# Whole-cell proteome of wild-type Saccharomyces cerevisiae [1-235 of 2820]

Wild-type budding yeast cells were lysed whole and their proteins quantified label-free as the reference for comparing strains that each lack one RNA-binding protein.

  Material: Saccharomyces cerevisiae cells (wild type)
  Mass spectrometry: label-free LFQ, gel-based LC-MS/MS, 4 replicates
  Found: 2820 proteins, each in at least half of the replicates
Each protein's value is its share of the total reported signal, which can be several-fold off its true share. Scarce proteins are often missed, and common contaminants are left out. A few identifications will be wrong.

| gene | protein id | protein | share (%) |
| --- | --- | --- | --- |
| ENO2 | P00925 | Enolase 2 | 2.6 |
| PDC1 | P06169 | Pyruvate decarboxylase isozyme 1 | 2.2 |
| PGK1 | P00560 | Phosphoglycerate kinase | 1.7 |
| TDH3 | P00359 | Glyceraldehyde-3-phosphate dehydrogenase 3 | 1.6 |
| CDC19 | P00549 | Pyruvate kinase 1 | 1.5 |
| ADH1 | P00330 | Alcohol dehydrogenase 1 | 1.5 |
| FBA1 | P14540 | Fructose-bisphosphate aldolase | 1.5 |
| TEF1 | P02994 | Elongation factor 1-alpha | 1.4 |
| GPM1 | P00950 | Phosphoglycerate mutase 1 | 1.3 |
| EFT1 | P32324 | Elongation factor 2 | 1.1 |
| SSA2 | P10592 | Heat shock protein SSA2 | 1.1 |
| SSB2 | P40150 | Ribosome-associated molecular chaperone SSB2 | 1.1 |
| HSC82 | P15108 | ATP-dependent molecular chaperone HSC82 | 1 |
| RPL3 | P14126 | Large ribosomal subunit protein uL3 | 0.96 |
| RPL7A | P05737 | Large ribosomal subunit protein uL30A | 0.94 |
| YHR203C | YHR203C | RP5 | 0.86 |
| PGI1 | P12709 | Glucose-6-phosphate isomerase | 0.79 |
| YFR031C-A | YFR031C-A | RPL2B SGDID:S000001280, Chr IX from 316768-316771,317172-317932, Genome Release 64-2-1, Verified ORF, Ribosomal 60S subunit protein L2B | 0.76 |
| YEF3 | P16521 | Elongation factor 3A | 0.76 |
| RPS1A | P33442 | Small ribosomal subunit protein eS1A | 0.75 |
| RPL8B | P29453 | Large ribosomal subunit protein eL8B | 0.72 |
| FAS2 | P19097 | Fatty acid synthase subunit alpha | 0.65 |
| YBR084C-A | YBR084C-A | RPL19A SGDID:S000002156, Chr II from 414753-414186,415261-415260, Genome Release 64-2-1, reverse complement, Verified ORF, Ribosomal 60S subunit protein L19A | 0.64 |
| ALD6 | P54115 | Magnesium-activated aldehyde dehydrogenase, cytosolic | 0.61 |
| SSE1 | P32589 | Heat shock protein homolog SSE1 | 0.6 |
| FAS1 | P07149 | Fatty acid synthase subunit beta | 0.57 |
| RPS9B | P05755 | Small ribosomal subunit protein uS4B | 0.55 |
| RPL21A | Q02753 | Large ribosomal subunit protein eL21A | 0.53 |
| YBR181C | YBR181C | RP9 | 0.53 |
| TPI1 | P00942 | Triosephosphate isomerase | 0.52 |
| URA2 | P07259 | Multifunctional protein URA2 | 0.51 |
| YIL069C | YIL069C |  | 0.5 |
| RPL9B | P51401 | Large ribosomal subunit protein uL6B | 0.5 |
| YML026C | YML026C |  | 0.5 |
| RPP0 | P05317 | Large ribosomal subunit protein uL10 | 0.46 |
| VMA1 | P17255 | V-type proton ATPase catalytic subunit A | 0.46 |
| RPL4A | P10664 | Large ribosomal subunit protein uL4A | 0.46 |
| ILV5 | P06168 | Ketol-acid reductoisomerase, mitochondrial | 0.45 |
| RPL17A | P05740 | Large ribosomal subunit protein uL22A | 0.45 |
| MET6 | P05694 | 5-methyltetrahydropteroyltriglutamate--homocysteine methyltransferase | 0.45 |
| RPL26B | P53221 | Large ribosomal subunit protein uL24B | 0.45 |
| RPL13B | P40212 | Large ribosomal subunit protein eL13B | 0.45 |
| RPL10 | P41805 | Large ribosomal subunit protein uL16 | 0.43 |
| RPS7A | P26786 | Small ribosomal subunit protein eS7A | 0.43 |
| RPS19A | P07280 | Small ribosomal subunit protein eS19A | 0.42 |
| PFK1 | P16861 | ATP-dependent 6-phosphofructokinase subunit alpha | 0.41 |
| TKL1 | P23254 | Transketolase 1 | 0.4 |
| RPS7B | P48164 | Small ribosomal subunit protein eS7B | 0.39 |
| SHM2 | P37291 | Serine hydroxymethyltransferase, cytosolic | 0.39 |
| RPS17A/RPS17B | P02407 | Small ribosomal subunit protein eS17A | 0.39 |
| YGL135W | YGL135W | RPL1A SGDID:S000006141, Chr XVI from 135790-136443, Genome Release 64-2-1, Verified ORF, Ribosomal 60S subunit protein L1A | 0.38 |
| RPS2 | P25443 | Small ribosomal subunit protein uS5 | 0.37 |
| RPL27A/RPL27B | P0C2H6 | Large ribosomal subunit protein eL27A | 0.37 |
| GPP1 | P41277 | Glycerol-1-phosphate phosphohydrolase 1 | 0.37 |
| RPL11A/RPL11B | P0C0W9 | Large ribosomal subunit protein uL5A | 0.36 |
| ASC1 | P38011 | Small ribosomal subunit protein RACK1 | 0.35 |
| RPL28 | P02406 | Large ribosomal subunit protein uL15 | 0.35 |
| ENO1 | P00924 | Enolase 1 | 0.35 |
| RPL15A | P05748 | Large ribosomal subunit protein eL15A | 0.35 |
| RPL33B | P41056 | Large ribosomal subunit protein eL33B | 0.35 |
| YDR418W | YDR418W | RPL12A SGDID:S000000780, Chr V from 53218-52721, Genome Release 64-2-1, reverse complement, Verified ORF, Ribosomal 60S subunit protein L12A | 0.34 |
| RPS12 | P48589 | Small ribosomal subunit protein eS12 | 0.34 |
| SAH1 | P39954 | Adenosylhomocysteinase | 0.34 |
| HXK2 | P04807 | Hexokinase-2 | 0.33 |
| SSC1 | P0CS90 | Import motor subunit, mitochondrial | 0.33 |
| PSA1 | P41940 | Mannose-1-phosphate guanyltransferase | 0.32 |
| YDR025W | YDR025W | RPS11A SGDID:S000002432, Chr IV from 491515-491559,491899-492324, Genome Release 64-2-1, Verified ORF, Protein component of the small (40S) ribosomal subunit | 0.31 |
| PAB1 | P04147 | Polyadenylate-binding protein, cytoplasmic and nuclear | 0.3 |
| TY1B-JR2 | P47100 | Transposon Ty1-JR2 Gag-Pol polyprotein | 0.3 |
| ADE6 | P38972 | Phosphoribosylformylglycinamidine synthase | 0.3 |
| RPS20 | P38701 | Small ribosomal subunit protein uS10 | 0.3 |
| IPP1 | P00817 | Inorganic pyrophosphatase | 0.3 |
| RPL16B | P26785 | Large ribosomal subunit protein uL13B | 0.3 |
| RPL24B | P24000 | Large ribosomal subunit protein eL24B | 0.3 |
| HSP60 | P19882 | Heat shock protein 60, mitochondrial | 0.29 |
| RPL25 | P04456 | Large ribosomal subunit protein uL23 | 0.29 |
| ACO1 | P19414 | Aconitate hydratase, mitochondrial | 0.29 |
| RPL32 | P38061 | Large ribosomal subunit protein eL32 | 0.29 |
| ADE17 | P38009 | Bifunctional purine biosynthesis protein ADE17 | 0.29 |
| ALA1 | P40825 | Alanine--tRNA ligase, mitochondrial | 0.29 |
| CYS4 | P32582 | Cystathionine beta-synthase | 0.28 |
| RPS5 | P26783 | Small ribosomal subunit protein uS7 | 0.27 |
| SCP160 | P06105 | Protein SCP160 | 0.27 |
| GUS1 | P46655 | Glutamate--tRNA ligase, cytoplasmic | 0.27 |
| CPR1 | P14832 | Peptidyl-prolyl cis-trans isomerase | 0.27 |
| CDC60 | P26637 | Leucine--tRNA ligase, cytoplasmic | 0.26 |
| STM1 | P39015 | Suppressor protein STM1 | 0.26 |
| YDL191W | YDL191W | RPL35A SGDID:S000002350, Chr IV from 117664-117666,118158-118517, Genome Release 64-2-1, Verified ORF, Ribosomal 60S subunit protein L35A | 0.26 |
| YBL072C | YBL072C | RPS8B SGDID:S000000904, Chr V from 363100-363702, Genome Release 64-2-1, Verified ORF, Protein component of the small (40S) ribosomal subunit | 0.26 |
| STI1 | P15705 | Heat shock protein STI1 | 0.26 |
| ACC1 | Q00955 | Acetyl-CoA carboxylase | 0.25 |
| SAM1 | P10659 | S-adenosylmethionine synthase 1 | 0.25 |
| RPL34B | P40525 | Large ribosomal subunit protein eL34B | 0.25 |
| TIF1 | P10081 | ATP-dependent RNA helicase eIF4A | 0.25 |
| VAS1 | P07806 | Valine--tRNA ligase, mitochondrial | 0.25 |
| EFB1 | P32471 | Elongation factor 1-beta | 0.25 |
| ADE3 | P07245 | C-1-tetrahydrofolate synthase, cytoplasmic | 0.24 |
| YMR143W | YMR143W | RPS16A SGDID:S000004751, Chr XIII from 551928-551951,552496-552903, Genome Release 64-2-1, Verified ORF, Protein component of the small (40S) ribosomal subunit | 0.24 |
| RPS3 | P05750 | Small ribosomal subunit protein uS3 | 0.24 |
| RPS25A | Q3E792 | Small ribosomal subunit protein eS25A | 0.24 |
| ACT1 | P60010 | Actin | 0.24 |
| RPL31A | P0C2H8 | Large ribosomal subunit protein eL31A | 0.24 |
| SSZ1 | P38788 | Ribosome-associated complex subunit SSZ1 | 0.24 |
| AHP1 | P38013 | Peroxiredoxin AHP1 | 0.23 |
| PFK2 | P16862 | ATP-dependent 6-phosphofructokinase subunit beta | 0.23 |
| ILS1 | P09436 | Isoleucine--tRNA ligase, cytoplasmic | 0.23 |
| RPL14B | P38754 | Large ribosomal subunit protein eL14B | 0.23 |
| TEF4 | P36008 | Elongation factor 1-gamma 2 | 0.23 |
| RPL6B | P05739 | Large ribosomal subunit protein eL6B | 0.23 |
| YPR132W | YPR132W |  | 0.23 |
| GRS1 | P38088 | Glycine--tRNA ligase 1, mitochondrial | 0.22 |
| PMA1/PMA2 | P05030 | Plasma membrane ATPase 1 | 0.22 |
| KRS1 | P15180 | Lysine--tRNA ligase, cytoplasmic | 0.22 |
| GND1 | P38720 | 6-phosphogluconate dehydrogenase, decarboxylating 1 | 0.21 |
| ADE13 | Q05911 | Adenylosuccinate lyase | 0.21 |
| GDH1 | P07262 | NADP-specific glutamate dehydrogenase 1 | 0.2 |
| RPL5 | P26321 | Large ribosomal subunit protein uL18 | 0.2 |
| URA1 | P28272 | Dihydroorotate dehydrogenase (fumarate) | 0.2 |
| ASN1 | P49089 | Asparagine synthetase [glutamine-hydrolyzing] 1 | 0.2 |
| RPS13 | P05756 | Small ribosomal subunit protein uS15 | 0.2 |
| HSP104 | P31539 | Heat shock protein 104 | 0.19 |
| KAR2 | P16474 | Endoplasmic reticulum chaperone BiP | 0.19 |
| YOL120C | YOL120C | RPL18A SGDID:S000005480, Chr XV from 93843-93395,94402-94291, Genome Release 64-2-1, reverse complement, Verified ORF, Ribosomal 60S subunit protein L18A | 0.19 |
| RPS31 | P05759 | Ubiquitin-ribosomal protein eS31 fusion protein | 0.19 |
| RPL38 | P49167 | Large ribosomal subunit protein eL38 | 0.19 |
| RPS27A/RPS27B | P35997 | Small ribosomal subunit protein eS27A | 0.19 |
| SES1 | P07284 | Serine--tRNA ligase, cytoplasmic | 0.19 |
| YHR020W | P38708 | Putative proline--tRNA ligase YHR020W | 0.19 |
| THR4 | P16120 | Threonine synthase | 0.19 |
| OLA1 | P38219 | Obg-like ATPase 1 | 0.18 |
| SUB2 | Q07478 | ATP-dependent RNA helicase SUB2 | 0.18 |
| VMA2 | P16140 | V-type proton ATPase subunit B | 0.18 |
| CDC48 | P25694 | Cell division control protein 48 | 0.18 |
| ILV3 | P39522 | Dihydroxy-acid dehydratase, mitochondrial | 0.18 |
| ATP1 | P07251 | ATP synthase subunit alpha, mitochondrial | 0.18 |
| HOM6 | P31116 | Homoserine dehydrogenase | 0.18 |
| KAP123 | P40069 | Importin subunit beta-4 | 0.18 |
| RPS14A | P06367 | Small ribosomal subunit protein uS11A | 0.18 |
| GUA1 | P38625 | GMP synthase [glutamine-hydrolyzing] | 0.18 |
| TRP5 | P00931 | Tryptophan synthase | 0.18 |
| ARO8 | P53090 | Aromatic/aminoadipate aminotransferase 1 | 0.17 |
| UBA1 | P22515 | Ubiquitin-activating enzyme E1 1 | 0.17 |
| MBF1 | O14467 | Multiprotein-bridging factor 1 | 0.17 |
| LEU1 | P07264 | 3-isopropylmalate dehydratase | 0.17 |
| YNL162W | YNL162W | RPL42A SGDID:S000005106, Chr XIV from 331322-331325,331838-332154, Genome Release 64-2-1, Verified ORF, Ribosomal 60S subunit protein L42A | 0.16 |
| RPS22B/RPS22A | Q3E7Y3 | Small ribosomal subunit protein uS8B | 0.16 |
| RPS1B | P23248 | Small ribosomal subunit protein eS1B | 0.16 |
| HIS4 | P00815 | Histidine biosynthesis trifunctional protein | 0.16 |
| CHC1 | P22137 | Clathrin heavy chain | 0.16 |
| ZUO1 | P32527 | Zuotin | 0.16 |
| MES1 | P00958 | Methionine--tRNA ligase, cytoplasmic | 0.15 |
| RPS15 | Q01855 | Small ribosomal subunit protein uS19 | 0.15 |
| RPG1 | P38249 | Eukaryotic translation initiation factor 3 subunit A | 0.15 |
| GSP1 | P32835 | GTP-binding nuclear protein GSP1/CNR1 | 0.15 |
| ADK1 | P07170 | Adenylate kinase | 0.15 |
| ERG20 | P08524 | Farnesyl pyrophosphate synthase | 0.15 |
| DED81 | P38707 | Asparagine--tRNA ligase, cytoplasmic | 0.15 |
| DPS1 | P04802 | Aspartate--tRNA ligase, cytoplasmic | 0.15 |
| THS1 | P04801 | Threonine--tRNA ligase, cytoplasmic | 0.15 |
| HYP2 | P23301 | Eukaryotic translation initiation factor 5A-1 | 0.15 |
| YHB1 | P39676 | Flavohemoprotein | 0.15 |
| YDR341C | Q05506 | Arginine--tRNA ligase, cytoplasmic | 0.15 |
| TAL1 | P15019 | Transaldolase | 0.14 |
| BMH1 | P29311 | Protein BMH1 | 0.14 |
| RPL20B/RPL20A | P0CX24 | Large ribosomal subunit protein eL20B | 0.14 |
| CYS3 | P31373 | Cystathionine gamma-lyase | 0.14 |
| FRS2 | P15625 | Phenylalanine--tRNA ligase alpha subunit | 0.14 |
| HTB1/HTB2 | P02293 | Histone H2B.1 | 0.14 |
| ADE1 | P27616 | Phosphoribosylaminoimidazole-succinocarboxamide synthase | 0.14 |
| OYE2 | Q03558 | NADPH dehydrogenase 2 | 0.14 |
| RPS28A/RPS28B | Q3E7X9 | Small ribosomal subunit protein eS28A | 0.13 |
| YBL087C | YBL087C | RPL23B SGDID:S000000919, Chr V from 396769-396810,397282-397653, Genome Release 64-2-1, Verified ORF, Ribosomal 60S subunit protein L23B | 0.13 |
| GLN4 | P13188 | Glutamine--tRNA ligase | 0.13 |
| ERG10 | P41338 | Acetyl-CoA acetyltransferase | 0.13 |
| RPL22A | P05749 | Large ribosomal subunit protein eL22A | 0.13 |
| BFR1 | P38934 | Nuclear segregation protein BFR1 | 0.13 |
| TRR1 | P29509 | Thioredoxin reductase 1 | 0.13 |
| RPL36B | O14455 | Large ribosomal subunit protein eL36B | 0.13 |
| ARC1 | P46672 | tRNA-aminoacylation cofactor ARC1 | 0.13 |
| TDH1 | P00360 | Glyceraldehyde-3-phosphate dehydrogenase 1 | 0.13 |
| MMF1 | P40185 | Protein MMF1, mitochondrial | 0.13 |
| RPS26A | P39938 | Small ribosomal subunit protein eS26A | 0.13 |
| GCN1 | P33892 | eIF-2-alpha kinase activator GCN1 | 0.12 |
| ARO4 | P32449 | Phospho-2-dehydro-3-deoxyheptonate aldolase, tyrosine-inhibited | 0.12 |
| RPS0A | P32905 | Small ribosomal subunit protein uS2A | 0.12 |
| WTM1 | Q12363 | Transcriptional modulator WTM1 | 0.12 |
| ARO1 | P08566 | Pentafunctional AROM polypeptide | 0.12 |
| ERG13 | P54839 | Hydroxymethylglutaryl-CoA synthase | 0.12 |
| TSA1 | P34760 | Peroxiredoxin TSA1 | 0.12 |
| HXK1 | P04806 | Hexokinase-1 | 0.12 |
| FRS1 | P15624 | Phenylalanine--tRNA ligase beta subunit | 0.12 |
| VTC4 | P47075 | Vacuolar transporter chaperone complex subunit 4 | 0.12 |
| AAT2 | P23542 | Aspartate aminotransferase, cytoplasmic | 0.12 |
| ADE12 | P80210 | Adenylosuccinate synthetase | 0.12 |
| COF1 | Q03048 | Cofilin | 0.12 |
| PMI40 | P29952 | Mannose-6-phosphate isomerase | 0.11 |
| ARB1 | P40024 | ABC transporter ATP-binding protein ARB1 | 0.11 |
| TMA19 | P35691 | Translationally-controlled tumor protein homolog | 0.11 |
| BAT1 | P38891 | Branched-chain-amino-acid aminotransferase, mitochondrial | 0.11 |
| RPS21A/RPS21B | P0C0V8 | Small ribosomal subunit protein eS21A | 0.11 |
| SSA1 | P10591 | Heat shock protein SSA1 | 0.11 |
| POR1 | P04840 | Non-selective voltage-gated ion channel 1 | 0.11 |
| DED1 | P06634 | ATP-dependent RNA helicase DED1 | 0.11 |
| RPS29A | P41057 | Small ribosomal subunit protein uS14A | 0.11 |
| SOD1 | P00445 | Superoxide dismutase [Cu-Zn] | 0.11 |
| ASN2 | P49090 | Asparagine synthetase [glutamine-hydrolyzing] 2 | 0.11 |
| RPL8A | P17076 | Large ribosomal subunit protein eL8A | 0.11 |
| UGP1 | P32861 | UTP--glucose-1-phosphate uridylyltransferase | 0.1 |
| RNR4 | P49723 | Ribonucleoside-diphosphate reductase small chain 2 | 0.1 |
| TYS1 | P36421 | Tyrosine--tRNA ligase, cytoplasmic | 0.1 |
| ADE57 | P07244 | Bifunctional purine biosynthetic protein ADE5,7 | 0.1 |
| APE2 | P32454 | Aminopeptidase 2, mitochondrial | 0.1 |
| LAT1 | P12695 | Dihydrolipoyllysine-residue acetyltransferase component of pyruvate dehydrogenase complex, mitochondrial | 0.1 |
| VMA4 | P22203 | V-type proton ATPase subunit E | 0.1 |
| VPS1 | P21576 | Vacuolar protein sorting-associated protein 1 | 0.1 |
| RPL16A | P26784 | Large ribosomal subunit protein uL13A | 0.1 |
| RPL30 | P14120 | Large ribosomal subunit protein eL30 | 0.099 |
| PYC2 | P32327 | Pyruvate carboxylase 2 | 0.096 |
| GLT1 | Q12680 | Glutamate synthase [NADH] | 0.096 |
| ADO1 | P47143 | Adenosine kinase | 0.096 |
| YMR226C | Q05016 | NADP-dependent 3-hydroxy acid dehydrogenase | 0.096 |
| HOM2 | P13663 | Aspartate-semialdehyde dehydrogenase | 0.096 |
| ABF2 | Q02486 | ARS-binding factor 2, mitochondrial | 0.095 |
| IMD3 | P50095 | Inosine-5'-monophosphate dehydrogenase 3 | 0.095 |
| ERG6 | P25087 | Sterol 24-C-methyltransferase ERG6 | 0.095 |
| YPR043W | YPR043W | RPL43A SGDID:S000006247, Chr XVI from 654166-654167,654571-654847, Genome Release 64-2-1, Verified ORF, Ribosomal 60S subunit protein L43A | 0.094 |
| VTC3 | Q02725 | Vacuolar transporter chaperone 3 complex subunit 3 | 0.093 |
| PYP1 | P53981 | Polyol phosphate phosphatase PYP1 | 0.093 |
| SHM1 | P37292 | Serine hydroxymethyltransferase, mitochondrial | 0.093 |
| SEC53 | P07283 | Phosphomannomutase | 0.093 |
| DUG1 | P43616 | Cys-Gly metallodipeptidase DUG1 | 0.093 |
| URA7 | P28274 | CTP synthase 1 | 0.093 |
| ATP2 | P00830 | ATP synthase subunit beta, mitochondrial | 0.091 |
| CAR2 | P07991 | Ornithine aminotransferase | 0.091 |
| ADH3 | P07246 | Alcohol dehydrogenase 3, mitochondrial | 0.091 |

Enzymes of glycolysis and ethanol fermentation dominate the top ranks, including ENO2, PDC1, PGK1, TDH3, CDC19 and ADH1. Translation factors, chaperones of the Hsp70 and Hsp90 families, and many cytosolic ribosomal proteins follow.